== GLUD1 – Glutamate dehydrogenase 1, mitochondrial, Gallus gallus ==

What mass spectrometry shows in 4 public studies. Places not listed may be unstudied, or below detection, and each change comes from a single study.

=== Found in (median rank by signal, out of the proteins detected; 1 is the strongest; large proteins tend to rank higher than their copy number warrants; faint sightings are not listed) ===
  liver | #28 of 3300 (2 studies, 19 to 38)
  DT40 cells | #420 of 6100 (1 study)
  skeletal muscle | #440 of 1000 (1 study)
  bursa of Fabricius (Gallus gallus with Reticuloendotheliosis virus) | #2000 of 5600 (1 study)